## Hemiasterlin resistant protein 1 (har-1), Caenorhabditis elegans [Q09254]

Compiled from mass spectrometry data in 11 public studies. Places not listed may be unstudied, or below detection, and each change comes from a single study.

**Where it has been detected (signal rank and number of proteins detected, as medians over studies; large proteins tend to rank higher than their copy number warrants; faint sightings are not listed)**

  whole body	rank 1500 of 5100 (6 studies, 720 to 3000)
  L4 larva	rank 1700 of 6000 (1 study)
  whole organism	rank 2000 of 4800 (2 studies, 1100 to 2800)
  whole animal	rank 1900 of 4300 (1 study)
  dauer larva	rank 1900 of 3100 (1 study)

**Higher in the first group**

  whole adult C. elegans worms | day 15 vs day 1 of adulthood, wild type | 5.6x (n=4)

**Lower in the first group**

  whole daf-2(e1370) mutant Caenorhabditis elegans larvae | L3 larvae (exiting dauer) vs dauer larvae | quantified only in dauer (n=3)
  whole adult C. elegans worms | daf-2(e1370) vs wild type, both at day 15 of adulthood | 2.5x (n=4)
  whole wild-type Caenorhabditis elegans worms grown on E. coli | metformin (100 mM) vs untreated, in wild-type worms | 1.7x (n=3)